## Felis catus C2 domain-containing protein (MYOF)

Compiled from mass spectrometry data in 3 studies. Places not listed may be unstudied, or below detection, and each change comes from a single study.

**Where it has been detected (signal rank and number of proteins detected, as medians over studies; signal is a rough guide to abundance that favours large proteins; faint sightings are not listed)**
renal cortex: #49 of 2600 (1 study)
renal medulla: #110 of 2400 (1 study)
connective tissue: #1000 of 1800 (1 study)

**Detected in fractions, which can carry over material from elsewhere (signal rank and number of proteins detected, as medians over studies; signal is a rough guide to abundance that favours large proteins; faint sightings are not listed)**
kidney, amyloid fibril extract: #22 of 390 (1 study)